== Glutamate carboxypeptidase (CD630_08490) in Clostridioides difficile [Q18A44] ==

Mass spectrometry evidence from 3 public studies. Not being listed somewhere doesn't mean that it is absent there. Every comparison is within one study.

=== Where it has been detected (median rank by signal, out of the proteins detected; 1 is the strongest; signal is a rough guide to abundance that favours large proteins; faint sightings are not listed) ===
  cultured cells (Clostridioides difficile with Agathobacter rectalis) [no. 550 of 1700 (1 study)]
  cultured cells [no. 980 of 1600 (3 studies, 580 to 1100)]

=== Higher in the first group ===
  co-culture with Agathobacter rectalis vs mono-culture, in Clostridioides difficile 630 grown anaerobically in mGAM medium: 2.3× (n=4)